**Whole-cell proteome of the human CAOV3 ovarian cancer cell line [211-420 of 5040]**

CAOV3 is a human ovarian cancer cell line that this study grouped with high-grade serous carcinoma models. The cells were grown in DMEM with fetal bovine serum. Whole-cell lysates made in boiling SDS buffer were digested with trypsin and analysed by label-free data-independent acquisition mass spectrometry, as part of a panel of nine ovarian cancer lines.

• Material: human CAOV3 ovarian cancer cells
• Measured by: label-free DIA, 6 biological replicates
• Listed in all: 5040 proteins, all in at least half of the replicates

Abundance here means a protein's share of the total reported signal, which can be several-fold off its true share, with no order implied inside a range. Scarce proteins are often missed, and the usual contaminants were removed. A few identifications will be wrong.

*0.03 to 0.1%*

| gene | accession | name |
| --- | --- | --- |
| ABCF1 | Q8NE71 | ATP-binding cassette sub-family F member 1 |
| ACADM | P11310 | Medium-chain specific acyl-CoA dehydrogenase, mitochondrial |
| ACOT7 | O00154 | Cytosolic acyl coenzyme A thioester hydrolase |
| ACTL6B/ACTL6A | O94805 | Actin-like protein 6B |
| ACTN1 | P12814 | Alpha-actinin-1 |
| ACTN4 | O43707 | Alpha-actinin-4 |
| ADK | P55263 | Adenosine kinase |
| AHCY | P23526 | Adenosylhomocysteinase |
| AHNAK | Q09666 | Neuroblast differentiation-associated protein AHNAK |
| ALDH7A1 | P49419 | Alpha-aminoadipic semialdehyde dehydrogenase |
| ANP32A | P39687 | Acidic leucine-rich nuclear phosphoprotein 32 family member A |
| ANXA1 | P04083 | Annexin A1 |
| ANXA3 | P12429 | Annexin A3 |
| ASNS | P08243 | Asparagine synthetase [glutamine-hydrolyzing] |
| ATP5MG | O75964 | ATP synthase F(0) complex subunit g, mitochondrial |
| BLVRB | P30043 | Flavin reductase (NADPH) |
| CALM1/CALM2/CALM3 | P0DP23 | Calmodulin-1 |
| CAP1 | Q01518 | Adenylyl cyclase-associated protein 1 |
| CAPN1 | P07384 | Calpain-1 catalytic subunit |
| CAPZB | P47756 | F-actin-capping protein subunit beta |
| CCT3 | P49368 | T-complex protein 1 subunit gamma |
| CCT6A | P40227 | T-complex protein 1 subunit zeta |
| CD47 | Q08722 | Leukocyte surface antigen CD47 |
| CD63 | P08962 | CD63 antigen |
| CD9 | P21926 | CD9 antigen |
| CKB | P12277 | Creatine kinase B-type |
| CLPP | Q16740 | ATP-dependent Clp protease proteolytic subunit, mitochondrial |
| CLTA | P09496 | Clathrin light chain A |
| CLTCL1/CLTC | P53675 | Clathrin heavy chain 2 |
| COPA | P53621 | Coatomer subunit alpha |
| CORO1B | Q9BR76 | Coronin-1B |
| COX4I1 | P13073 | Cytochrome c oxidase subunit 4 isoform 1, mitochondrial |
| CPT1A | P50416 | Carnitine O-palmitoyltransferase 1, liver isoform |
| CRYAB | P02511 | Alpha-crystallin B chain |
| CSTB | P04080 | Cystatin-B |
| DARS1 | P14868 | Aspartate--tRNA ligase, cytoplasmic |
| DBI | P07108 | Acyl-CoA-binding protein |
| DDB2 | Q92466 | DNA damage-binding protein 2 |
| DDOST | P39656 | Dolichyl-diphosphooligosaccharide--protein glycosyltransferase 48 kDa subunit |
| DDX54 | Q8TDD1 | ATP-dependent RNA helicase DDX54 |
| DEK | P35659 | Protein DEK |
| DHCR7 | Q9UBM7 | 7-dehydrocholesterol reductase |
| DHX9 | Q08211 | ATP-dependent RNA helicase A |
| DPY30 | Q9C005 | Protein dpy-30 homolog |
| DSTN | P60981 | Destrin |
| EIF2S3 | P41091 | Eukaryotic translation initiation factor 2 subunit 3 |
| EIF4A2 | Q14240 | Eukaryotic initiation factor 4A-II |
| EIF4H | Q15056 | Eukaryotic translation initiation factor 4H |
| EIF5A | P63241 | Eukaryotic translation initiation factor 5A-1 |
| EPHX1 | P07099 | Epoxide hydrolase 1 |
| ERH | P84090 | Enhancer of rudimentary homolog |
| ETFB | P38117 | Electron transfer flavoprotein subunit beta |
| FAF2 | Q96CS3 | FAS-associated factor 2 |
| FKBP1A | P62942 | Peptidyl-prolyl cis-trans isomerase FKBP1A |
| FKBP2 | P26885 | Peptidyl-prolyl cis-trans isomerase FKBP2 |
| FSCN1 | Q16658 | Fascin |
| GDI2 | P50395 | Rab GDP dissociation inhibitor beta |
| GFPT1 | Q06210 | Glutamine--fructose-6-phosphate aminotransferase [isomerizing] 1 |
| GLRX3 | O76003 | Glutaredoxin-3 |
| GOT1 | P17174 | Aspartate aminotransferase, cytoplasmic |
| GOT2 | P00505 | Aspartate aminotransferase, mitochondrial |
| GTF2I | P78347 | General transcription factor II-I |
| H2AC20/H2AC18 | Q16777 | Histone H2A type 2-C |
| H2AZ1/H2AZ2 | P0C0S5 | Histone H2A.Z |
| H3-7 | Q5TEC6 | Histone H3-7 |
| HINT2 | Q9BX68 | Adenosine 5'-monophosphoramidase HINT2 |
| HLA-B | P01889 | HLA class I histocompatibility antigen, B alpha chain |
| HLA-C | P10321 | HLA class I histocompatibility antigen, C alpha chain |
| HMGA1 | P17096 | High mobility group protein HMG-I/HMG-Y |
| HMGB1 | P09429 | High mobility group protein B1 |
| HNRNPA3 | P51991 | Heterogeneous nuclear ribonucleoprotein A3 |
| HNRNPD | Q14103 | Heterogeneous nuclear ribonucleoprotein D0 |
| HNRNPK | P61978 | Heterogeneous nuclear ribonucleoprotein K |
| HNRNPM | P52272 | Heterogeneous nuclear ribonucleoprotein M |
| HNRNPU | Q00839 | Heterogeneous nuclear ribonucleoprotein U |
| HNRNPUL2 | Q1KMD3 | Heterogeneous nuclear ribonucleoprotein U-like protein 2 |
| HSPA4 | P34932 | Heat shock 70 kDa protein 4 |
| IL18 | Q14116 | Interleukin-18 |
| ILF2 | Q12905 | Interleukin enhancer-binding factor 2 |
| IQGAP1 | P46940 | Ras GTPase-activating-like protein IQGAP1 |
| IRGQ | Q8WZA9 | Immunity-related GTPase family Q protein |
| ITGB1 | P05556 | Integrin beta-1 |
| KPNB1 | Q14974 | Importin subunit beta-1 |
| LAMP1 | P11279 | Lysosome-associated membrane glycoprotein 1 |
| LASP1 | Q14847 | LIM and SH3 domain protein 1 |
| LMAN2 | Q12907 | Vesicular integral-membrane protein VIP36 |
| LMNB1 | P20700 | Lamin-B1 |
| LRPPRC | P42704 | Leucine-rich PPR motif-containing protein, mitochondrial |
| MAL2 | Q969L2 | Protein MAL2 |
| MAP4 | P27816 | Microtubule-associated protein 4 |
| MAPK1 | P28482 | Mitogen-activated protein kinase 1 |
| MCM7 | P33993 | DNA replication licensing factor MCM7 |
| MFGE8 | Q08431 | Lactadherin |
| MRPL12 | P52815 | Large ribosomal subunit protein bL12m |
| MSN | P26038 | Moesin |
| MT-CO2 | P00403 | Cytochrome c oxidase subunit 2 |
| MVP | Q14764 | Major vault protein |
| NACA | E9PAV3 | Nascent polypeptide-associated complex subunit alpha, muscle-specific form |
| NAP1L1 | P55209 | Nucleosome assembly protein 1-like 1 |
| NNMT | P40261 | Nicotinamide N-methyltransferase |
| NOP2 | P46087 | 28S rRNA (cytosine(4447)-C(5))-methyltransferase |
| NPEPPS | P55786 | Puromycin-sensitive aminopeptidase |
| NUDT5 | Q9UKK9 | ADP-sugar pyrophosphatase |
| OAT | P04181 | Ornithine aminotransferase, mitochondrial |
| OLA1 | Q9NTK5 | Obg-like ATPase 1 |
| PAFAH1B3 | Q15102 | Platelet-activating factor acetylhydrolase IB subunit alpha1 |
| PAICS | P22234 | Bifunctional phosphoribosylaminoimidazole carboxylase/phosphoribosylaminoimidazole succinocarboxamide synthetase |
| PCBP1 | Q15365 | Poly(rC)-binding protein 1 |
| PCBP2 | Q15366 | Poly(rC)-binding protein 2 |
| PDLIM1 | O00151 | PDZ and LIM domain protein 1 |
| PFN2 | P35080 | Profilin-2 |
| PGAM1 | P18669 | Phosphoglycerate mutase 1 |
| PGD | P52209 | 6-phosphogluconate dehydrogenase, decarboxylating |
| PGM1 | P36871 | Phosphoglucomutase-1 |
| POR | P16435 | NADPH--cytochrome P450 reductase |
| PPP1R2 | P41236 | Protein phosphatase inhibitor 2 |
| PPP2CB/PPP2CA | P62714 | Serine/threonine-protein phosphatase 2A catalytic subunit beta isoform |
| PPP2R1A | P30153 | Serine/threonine-protein phosphatase 2A 65 kDa regulatory subunit A alpha isoform |
| PRDX2 | P32119 | Peroxiredoxin-2 |
| PRKAR1A | P10644 | cAMP-dependent protein kinase type I-alpha regulatory subunit |
| PRKCSH | P14314 | Glucosidase 2 subunit beta |
| PRKDC | P78527 | DNA-dependent protein kinase catalytic subunit |
| PSAT1 | Q9Y617 | Phosphoserine aminotransferase |
| PSMA6 | P60900 | Proteasome subunit alpha type-6 |
| PSME2 | Q9UL46 | Proteasome activator complex subunit 2 |
| PTGES | O14684 | Prostaglandin E synthase |
| PTMS | P20962 | Parathymosin |
| RAB7A | P51149 | Ras-related protein Rab-7a |
| RABL3 | Q5HYI8 | Rab-like protein 3 |
| RAC2/RAC3/RAC1 | P15153 | Ras-related C3 botulinum toxin substrate 2 |
| RAD23A | P54725 | UV excision repair protein RAD23 homolog A |
| RAP1B/RAP1A | P61224 | Ras-related protein Rap-1b |
| RBBP4/RBBP7 | Q09028 | Histone-binding protein RBBP4 |
| RPL11 | P62913 | Large ribosomal subunit protein uL5 |
| RPL14 | P50914 | Large ribosomal subunit protein eL14 |
| RPL15 | P61313 | Large ribosomal subunit protein eL15 |
| RPL17 | P18621 | Large ribosomal subunit protein uL22 |
| RPL18A | Q02543 | Large ribosomal subunit protein eL20 |
| RPL19 | P84098 | Large ribosomal subunit protein eL19 |
| RPL22 | P35268 | Large ribosomal subunit protein eL22 |
| RPL23A | P62750 | Large ribosomal subunit protein uL23 |
| RPL24 | P83731 | Large ribosomal subunit protein eL24 |
| RPL27 | P61353 | Large ribosomal subunit protein eL27 |
| RPL3 | P39023 | Large ribosomal subunit protein uL3 |
| RPL31 | P62899 | Large ribosomal subunit protein eL31 |
| RPL34 | P49207 | Large ribosomal subunit protein eL34 |
| RPL38 | P63173 | Large ribosomal subunit protein eL38 |
| RPL5 | P46777 | Large ribosomal subunit protein uL18 |
| RPL8 | P62917 | Large ribosomal subunit protein uL2 |
| RPS11 | P62280 | Small ribosomal subunit protein uS17 |
| RPS13 | P62277 | Small ribosomal subunit protein uS15 |
| RPS15A | P62244 | Small ribosomal subunit protein uS8 |
| RPS17 | P08708 | Small ribosomal subunit protein eS17 |
| RPS2 | P15880 | Small ribosomal subunit protein uS5 |
| RPS21 | P63220 | Small ribosomal subunit protein eS21 |
| RPS27/RPS27L | P42677 | Small ribosomal subunit protein eS27 |
| RPS28 | P62857 | Small ribosomal subunit protein eS28 |
| RPS3A | P61247 | Small ribosomal subunit protein eS1 |
| RPS5 | P46782 | Small ribosomal subunit protein uS7 |
| RPS8 | P62241 | Small ribosomal subunit protein eS8 |
| S100A11 | P31949 | Protein S100-A11 |
| SBF1 | O95248 | Myotubularin-related protein 5 |
| SCEL | O95171 | Sciellin |
| SCP2 | P22307 | Sterol carrier protein 2 |
| SDHB | P21912 | Succinate dehydrogenase [ubiquinone] iron-sulfur subunit, mitochondrial |
| SEPTIN2 | Q15019 | Septin-2 |
| SEPTIN7 | Q16181 | Septin-7 |
| SEPTIN9 | Q9UHD8 | Septin-9 |
| SFN | P31947 | 14-3-3 protein sigma |
| SFPQ | P23246 | Splicing factor, proline- and glutamine-rich |
| SHMT2 | P34897 | Serine hydroxymethyltransferase, mitochondrial |
| SLC25A1 | P53007 | Tricarboxylate transport protein, mitochondrial |
| SND1 | Q7KZF4 | Staphylococcal nuclease domain-containing protein 1 |
| SNRPD2 | P62316 | Small nuclear ribonucleoprotein Sm D2 |
| SNU13 | P55769 | NHP2-like protein 1 |
| SPTAN1 | Q13813 | Spectrin alpha chain, non-erythrocytic 1 |
| SPTBN1 | Q01082 | Spectrin beta chain, non-erythrocytic 1 |
| SRI | P30626 | Sorcin |
| SRSF7 | Q16629 | Serine/arginine-rich splicing factor 7 |
| SSRP1 | Q08945 | FACT complex subunit SSRP1 |
| ST13 | P50502 | Hsc70-interacting protein |
| STIP1 | P31948 | Stress-induced-phosphoprotein 1 |
| SUB1 | P53999 | Activated RNA polymerase II transcriptional coactivator p15 |
| SYNCRIP | O60506 | Heterogeneous nuclear ribonucleoprotein Q |
| SYNGR2 | O43760 | Synaptogyrin-2 |
| SYPL1 | Q16563 | Synaptophysin-like protein 1 |
| TALDO1 | P37837 | Transaldolase |
| TARS1 | P26639 | Threonine--tRNA ligase 1, cytoplasmic |
| TFG | Q92734 | Protein TFG |
| TIMM23 | O14925 | Mitochondrial import inner membrane translocase subunit Tim23 |
| TMED7 | Q9Y3B3 | Transmembrane emp24 domain-containing protein 7 |
| TPM3 | P06753 | Tropomyosin alpha-3 chain |
| TPM4 | P67936 | Tropomyosin alpha-4 chain |
| TRAM1 | Q15629 | Translocating chain-associated membrane protein 1 |
| TRIM28 | Q13263 | Transcription intermediary factor 1-beta |
| UBA1 | P22314 | Ubiquitin-like modifier-activating enzyme 1 |
| UBE2L3 | P68036 | Ubiquitin-conjugating enzyme E2 L3 |
| UBE2N | P61088 | Ubiquitin-conjugating enzyme E2 N |
| USP14 | P54578 | Ubiquitin carboxyl-terminal hydrolase 14 |
| USP5 | P45974 | Ubiquitin carboxyl-terminal hydrolase 5 |
| VCL | P18206 | Vinculin |
| VCP | P55072 | Transitional endoplasmic reticulum ATPase |
| VMA21 | Q3ZAQ7 | Vacuolar ATPase assembly integral membrane protein VMA21 |
| WARS1 | P23381 | Tryptophan--tRNA ligase, cytoplasmic |
| WDR1 | O75083 | WD repeat-containing protein 1 |
| XRCC6 | P12956 | X-ray repair cross-complementing protein 6 |
| YWHAB | P31946 | 14-3-3 protein beta/alpha |
| YWHAE | P62258 | 14-3-3 protein epsilon |
| YWHAG | P61981 | 14-3-3 protein gamma |
| YWHAQ | P27348 | 14-3-3 protein theta |